5580073 (Ferritin), Aedes aegypti

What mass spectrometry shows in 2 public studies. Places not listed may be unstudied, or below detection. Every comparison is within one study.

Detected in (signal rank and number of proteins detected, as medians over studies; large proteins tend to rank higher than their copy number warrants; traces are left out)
embryo (Aedes aegypti with Wolbachia pipientis)	#220 of 1000 (1 study)
larva	#330 of 860 (1 study)
testis (Aedes aegypti with Wolbachia pipientis)	#1000 of 2400 (1 study)

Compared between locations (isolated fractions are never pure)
early embryo vs testis [Aedes aegypti]: 3× higher (n=3)